# G3MZD8 – Uncharacterized protein in Bos taurus

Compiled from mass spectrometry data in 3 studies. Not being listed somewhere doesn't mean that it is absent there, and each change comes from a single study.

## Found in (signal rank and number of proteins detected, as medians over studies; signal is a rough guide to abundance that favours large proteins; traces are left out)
testis | no. 190 of 4400 (1 study)
MDBK cells | no. 1100 of 3100 (1 study)
MDBK cells (Bos taurus with Caprine alphaherpesvirus 1) | no. 1100 of 3100 (1 study)
anterior pituitary | no. 1400 of 3800 (1 study)